ADP-sugar pyrophosphatase (Nudt5) in Mus musculus (entries 1 to 180 of 360)

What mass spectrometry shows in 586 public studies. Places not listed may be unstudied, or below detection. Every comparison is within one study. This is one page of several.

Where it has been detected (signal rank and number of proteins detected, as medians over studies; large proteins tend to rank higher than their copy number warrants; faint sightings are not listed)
- oocytes and preimplantation embryos — no. 7 of 2600 (1 study)
- mini-oocytes — no. 22 of 6000 (1 study)
- late 1-cell embryo — no. 32 of 5200 (2 studies, 28 to 35)
- germinal vesicle oocytes — no. 28 of 3800 (2 studies, 17 to 38)
- late 2-cell embryo — no. 39 of 5200 (2 studies, 34 to 44)
- full-grown oocytes — no. 30 of 3200 (2 studies, 20 to 41)
- MII oocytes — no. 42 of 3800 (4 studies, 31 to 64)
- morula — no. 45 of 2400 (4 studies, 33 to 65)
- 1-cell embryo — no. 42 of 2000 (2 studies, 42 to 43)
- 8-cell embryo — no. 43 of 1900 (4 studies, 39 to 49)
- 2-cell embryo — no. 44 of 1800 (2 studies, 37 to 50)
- 4-cell embryo — no. 43 of 1700 (4 studies, 37 to 49)
- metaphase II oocytes — no. 49 of 1600 (1 study)
- oocytes — no. 72 of 2000 (8 studies, middle half 41 to 84)
- blastocyst — no. 150 of 4200 (5 studies, 120 to 940)
- nucleus pulposus — no. 390 of 4300 (1 study)
- IMG microglial cells — no. 620 of 7700 (2 studies, 520 to 720)
- small cell lung cancer cells — no. 540 of 5700 (1 study)
- pluripotent stem cells — no. 610 of 7000 (1 study)
- pancreatic beta cells — no. 430 of 2700 (2 studies, 260 to 590)
- embryo — no. 610 of 5400 (2 studies, 60 to 1200)
- Ba/F3 cells — no. 590 of 4900 (3 studies, 420 to 780)
- BV-2 cells — no. 660 of 6000 (5 studies, 460 to 1300)
- immortalized bone marrow-derived macrophages — no. 560 of 4400 (5 studies, 410 to 850)
- hematopoietic progenitor cells — no. 750 of 6600 (1 study)
- γδT17 cells — no. 720 of 6100 (1 study)
- blood progenitor cells — no. 860 of 8300 (1 study)
- pancreatic cancer organoids — no. 730 of 5100 (1 study)
- CD8+ T cells — no. 860 of 6500 (15 studies, middle half 780 to 1200)
- Th17 cells — no. 740 of 4600 (2 studies)
- NSC-34 cells — no. 900 of 6300 (1 study)
- pre-B cells — no. 630 of 3000 (2 studies, 600 to 660)
- Th2 cells — no. 970 of 7200 (2 studies, 720 to 1200)
- gonadal adipose tissue — no. 940 of 6400 (1 study)
- visceral adipose tissue — no. 980 of 6300 (2 studies, 580 to 1400)
- anterior presomitic mesoderm — no. 1100 of 7500 (1 study)
- somites — no. 1100 of 7500 (1 study)
- mast cells — no. 1000 of 6600 (1 study)
- mIMCD-3 cells — no. 900 of 5100 (2 studies, 850 to 960)
- posterior presomitic mesoderm — no. 1100 of 7400 (1 study)
- leukemia stem cells — no. 1000 of 6100 (2 studies, 790 to 1200)
- subcutaneous white adipose tissue — no. 1000 of 6100 (3 studies, 1000 to 1400)
- cardiac outflow tract — no. 1000 of 6200 (1 study)
- preCFU-E bone marrow progenitors — no. 880 of 4400 (1 study)
- paw skin — no. 1100 of 6900 (2 studies)
- adipose tissue — no. 1100 of 6500 (1 study)
- BMA3.1A7 cells — no. 1000 of 5500 (1 study)
- pancreatic islets — no. 1100 of 5900 (5 studies, 920 to 1200)
- LLC cells — no. 1000 of 5500 (1 study)
- head — no. 1100 of 5800 (1 study)
- Hoxb8 progenitor cells — no. 960 of 4800 (1 study)
- cytotoxic T cells — no. 1100 of 6600 (5 studies, 990 to 1200)
- NCU10K cells — no. 840 of 3600 (1 study)
- N9 microglia — no. 1100 of 6300 (1 study)
- Neuro-2a cells — no. 1000 of 5200 (4 studies, 720 to 1400)
- spinal cord neural stem cells — no. 1000 of 5400 (1 study)
- neuroblastoma tumor — no. 1300 of 8200 (2 studies, 800 to 1800)
- MIN6 cells — no. 1100 of 5600 (2 studies, 330 to 1800)
- subcutaneous adipose tissue — no. 1100 of 6200 (2 studies, 920 to 1300)
- Renca cells — no. 440 of 920 (1 study)
- pancreatic cancer cells — no. 1200 of 7100 (1 study)
- thymus — no. 1300 of 7800 (3 studies, 620 to 2100)
- spinal cord stem cell cultures — no. 1000 of 4900 (1 study)
- MH22a cells — no. 1200 of 6300 (1 study)
- podocytes — no. 1300 of 7400 (1 study)
- preMegE bone marrow progenitors — no. 960 of 4200 (1 study)
- activated T cells — no. 700 of 2300 (1 study)
- RAW264.7 cells — no. 1100 of 5100 (4 studies, 740 to 1200)
- natural killer cells — no. 1000 of 4600 (2 studies, 540 to 1500)
- lineage-negative bone marrow cells — no. 960 of 4000 (1 study)
- neural progenitor cells — no. 1000 of 4600 (2 studies, 880 to 1200)
- marginal zone B cells — no. 1100 of 4900 (1 study)
- splenic marginal zone B cells — no. 1100 of 4900 (1 study)
- Hoxb8-FL cells — no. 780 of 2600 (1 study)
- bone marrow inflammatory monocytes — no. 1300 of 6700 (1 study)
- retinal progenitor cells — no. 1100 of 4700 (1 study)
- C2C12 cells — no. 1200 of 6100 (2 studies, 1000 to 1400)
- spermatocytes — no. 1400 of 7000 (1 study)
- MutuDC cells — no. 1300 of 6400 (1 study)
- RAW264.7 cells (Mus musculus with Streptococcus suis) — no. 860 of 2800 (1 study)
- embryonic stem cells — no. 1100 of 4900 (26 studies, middle half 820 to 1500)
- AML12 cells — no. 1000 of 4100 (3 studies, 720 to 1200)
- CD4+ T cells — no. 1300 of 6600 (8 studies, middle half 950 to 2100)
- bone marrow pro/pre-B cells — no. 1100 of 4200 (1 study)
- blood plasma — no. 660 of 1600 (2 studies, 360 to 960)
- activated B cells — no. 1500 of 7800 (2 studies, 1400 to 1600)
- lung adenocarcinoma cells — no. 1200 of 5500 (1 study)
- E0771 cells — no. 1300 of 6000 (1 study)
- inhibitory forebrain neurons — no. 1000 of 3800 (1 study)
- brown adipose tissue — no. 1100 of 4300 (11 studies, middle half 890 to 1700)
- cancer-associated fibroblasts — no. 1300 of 5500 (1 study)
- Pfa1 cells — no. 1100 of 4100 (1 study)
- B16-F10 cells — no. 1500 of 7400 (1 study)
- epididymal white adipose tissue — no. 1200 of 4800 (5 studies, 660 to 1600)
- cultured microglia — no. 1500 of 7000 (1 study)
- ovary — no. 1500 of 6900 (2 studies, 880 to 2000)
- renal proximal tubule cells — no. 800 of 2000 (1 study)
- glomeruli — no. 1700 of 9700 (1 study)
- Hepa 1-6 cells — no. 1400 of 6100 (2 studies, 1100 to 1700)
- tenocytes — no. 1400 of 6200 (1 study)
- MEF cells — no. 1300 of 5100 (1 study)
- B16 cells — no. 1400 of 5600 (1 study)
- activated splenocytes — no. 1300 of 5000 (1 study)
- immortalized macrophages — no. 1100 of 3400 (2 studies, 1000 to 1100)
- bone marrow — no. 1200 of 4400 (4 studies, 1000 to 1500)
- mammary tumor cells — no. 990 of 2800 (2 studies, 980 to 990)
- cultured hippocampal neurons — no. 1300 of 4400 (1 study)
- spleen — no. 1500 of 6300 (12 studies, middle half 1300 to 2100)
- NIH-3T3 cells — no. 1300 of 4600 (6 studies, 770 to 2400)
- hepatoma cells — no. 1800 of 8600 (1 study)
- bEnd.3 cells — no. 1400 of 5300 (2 studies, 1200 to 1600)
- midbrain — no. 1400 of 5100 (1 study)
- splenic red pulp macrophages — no. 1600 of 6400 (1 study)
- cortex — no. 1600 of 6700 (1 study)
- CT26 cells — no. 900 of 2100 (1 study)
- C2C12 myotubes — no. 1200 of 3700 (2 studies, 840 to 1600)
- AML cells — no. 1500 of 5600 (1 study)
- T-cell blasts — no. 1300 of 4100 (1 study)
- peritoneal macrophages — no. 1700 of 6800 (1 study)
- spinal cord macrophages — no. 1800 of 8400 (1 study)
- lymph node T cells — no. 1700 of 7000 (1 study)
- cortical astrocytes — no. 1600 of 6500 (1 study)
- intestine — no. 1800 of 7600 (3 studies, 1600 to 2300)
- colon (Mus musculus with Citrobacter rodentium) — no. 1400 of 4700 (1 study)
- muscle stem cells — no. 1600 of 5900 (2 studies, 790 to 2400)
- Paneth cells — no. 1400 of 4600 (1 study)
- small intestine — no. 1600 of 6000 (2 studies, 1500 to 1800)
- embryonic fibroblasts — no. 1500 of 5300 (22 studies, middle half 1400 to 2100)
- sciatic nerve — no. 1700 of 6400 (5 studies, 1200 to 1900)
- gastruloids — no. 1500 of 5000 (1 study)
- reticulocytes — no. 960 of 2000 (1 study)
- femur — no. 1700 of 6200 (1 study)
- embryonic cerebral cortex — no. 1700 of 6200 (2 studies, 1600 to 1800)
- bone marrow-derived dendritic cells — no. 1200 of 3200 (1 study)
- pancreas — no. 1800 of 7000 (3 studies, 1400 to 2300)
- GT1-7 cells — no. 1300 of 3700 (1 study)
- primary hepatocytes — no. 1500 of 4900 (2 studies, 1500 to 1600)
- pelvis — no. 1800 of 6100 (1 study)
- forearm bone — no. 1800 of 6400 (1 study)
- microglia — no. 1700 of 5600 (8 studies, middle half 1500 to 2300)
- lens — no. 1200 of 3100 (2 studies, 1200 to 1300)
- Paneth cells (Mus musculus with Salmonella enterica) — no. 1500 of 4600 (1 study)
- spleen T cells — no. 1300 of 3300 (1 study)
- J774A.1 cells — no. 1800 of 5900 (1 study)
- Pfa1 embryonic fibroblasts — no. 1000 of 1900 (1 study)
- pericytes — no. 1600 of 5000 (1 study)
- stomach — no. 2000 of 7700 (3 studies, 1500 to 2500)
- neocortex — no. 1700 of 5100 (1 study)
- T cells — no. 1800 of 6100 (3 studies, 700 to 2700)
- cortical thymic epithelial cells — no. 1300 of 2900 (1 study)
- C2C12 myoblasts — no. 980 of 1700 (1 study)
- spermatogonia — no. 1800 of 5900 (2 studies, 1300 to 2400)
- kidney glomerulus — no. 2300 of 8800 (1 study)
- lung tumor — no. 1700 of 5000 (2 studies, 980 to 2400)
- fetal liver HSPCs — no. 1500 of 3800 (1 study)
- intestinal organoids — no. 1800 of 5300 (2 studies)
- Hoxb8-derived macrophages — no. 1800 of 5100 (2 studies, 1400 to 2100)
- prostate — no. 1400 of 3100 (2 studies, 1200 to 1600)
- bone marrow neutrophils — no. 1600 of 4100 (2 studies, 900 to 2300)
- naive CD4+ T cells — no. 1400 of 3100 (1 study)
- spleen B cells — no. 1900 of 5900 (2 studies, 1900 to 2000)
- LM3 cells — no. 1900 of 5800 (1 study)
- induced regulatory T cells — no. 1600 of 3800 (1 study)
- testis — no. 2300 of 8400 (3 studies, 1900 to 3500)
- 3T3-L1 adipocytes — no. 1400 of 3000 (1 study)
- cerebellum — no. 2000 of 6000 (7 studies, 1600 to 2900)
- tail tendon — no. 1300 of 2300 (1 study)
- reprogrammed hepatocytes — no. 1600 of 3800 (1 study)
- LSK hematopoietic stem and progenitor cells — no. 1000 of 1500 (1 study)
- diaphragm — no. 2100 of 6100 (1 study)
- large intestine — no. 2300 of 7300 (1 study)
- iKras PDAC cells — no. 1900 of 5100 (1 study)
- gonadal white adipocytes — no. 2400 of 7600 (1 study)
- calvarial osteoblasts — no. 1900 of 4800 (1 study)
- bone marrow-derived macrophages — no. 2100 of 5600 (10 studies, middle half 1700 to 2300)
- nucleus accumbens — no. 2000 of 5400 (1 study)
- intestinal crypts — no. 1800 of 4100 (1 study)
- back skin — no. 1700 of 3600 (1 study)
- jejunum — no. 2100 of 5400 (3 studies, 690 to 2300)
- liver — no. 2100 of 5200 (68 studies, middle half 1800 to 2300)